**hpf – Ribosome hibernation promoting factor in Pseudomonas putida [P0A147]**

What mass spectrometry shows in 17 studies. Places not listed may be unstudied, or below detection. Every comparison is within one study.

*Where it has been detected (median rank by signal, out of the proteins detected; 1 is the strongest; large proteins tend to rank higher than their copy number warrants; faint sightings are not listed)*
  cultured cells [no. 290 of 2000 (17 studies, middle half 200 to 360)]

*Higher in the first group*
  engineered Pseudomonas putida KT2440 strain 2162 cells; gacA deletion vs parent strain: 1.7x (n=4)
  Pseudomonas putida KT2440 wild-type cells carrying plasmid pTE518; 0.5 g/L isoprenol vs glucose: 1.5x (n=2)
  Pseudomonas putida KT2440 cells in early exponential growth; 30 mM NaF vs no NaF in PP_3125 deletion: 1.7x (n=3)

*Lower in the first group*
  engineered Pseudomonas putida KT2440 strain grown in M9 minimal medium; p-coumarate added to D-alanine and L-malate vs D-alanine and L-malate alone: 2.2x (n=3)
  Pseudomonas putida KT2440 strain HGL0500 cultured in M9 glucose medium; isoprenol vs no isoprenol: 1.6x (n=3)
  Pseudomonas putida KT2440 strain HGL0638 cultured in M9 glucose medium; isoprenol vs no isoprenol: 2.8x (n=3)
  Pseudomonas putida KT2440 wild-type strain cultures; acetate vs glucose as carbon source: 4.3x (n=3)
  Pseudomonas putida KT2440 engineered strain 2595; 24 h vs 8 h in deepwell plates: 1.6x (n=3)
  Pseudomonas putida KT2440 engineered strain 2595; 48 h vs 8 h in deepwell plates: 1.5x (n=3)
  Pseudomonas putida KT2440 engineered strain 2595; 48 h vs 8 h in tubes: 1.6x (n=3)
  Pseudomonas putida KT2440 isoprenol-producing CRISPRi strains; CRISPRi of PP_0812, PP_0815 vs control strain: 2x (n=3)
  Pseudomonas putida KT2440 isoprenol-producing CRISPRi strains; CRISPRi of PP_0812, PP_4189 vs control strain: 1.7x (n=3)
  Pseudomonas putida KT2440 isoprenol-producing CRISPRi strains; CRISPRi of PP_0813, PP_0814, PP_1769 vs control strain: 1.5x (n=3)
  genome-reduced Pseudomonas putida KT2440 SEM1.4 cells grown on acetate minimal medium; acetate-evolved clone vs parental strain, both grown in 100 mM acetate: 2x (n=4)
  genome-reduced Pseudomonas putida KT2440 SEM1.4 cells grown on acetate minimal medium; gacA E197K and fabB L77P double mutant vs parental strain, both grown in 100 mM acetate: 2.1x (n=4)